== LOC100781928 – Glyoxylate/succinic semialdehyde reductase 2, chloroplastic, Glycine max ==

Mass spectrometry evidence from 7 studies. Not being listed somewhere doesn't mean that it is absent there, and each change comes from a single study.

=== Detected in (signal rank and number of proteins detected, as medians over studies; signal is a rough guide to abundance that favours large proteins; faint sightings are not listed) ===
leaf [no. 540 of 1800 (4 studies, 350 to 610)]
leaf (Glycine max with Tetranychus urticae) [no. 440 of 840 (1 study)]
seed [no. 1700 of 3500 (1 study)]
alternative protein food [no. 2200 of 4300 (1 study)]
root [no. 3500 of 5500 (1 study)]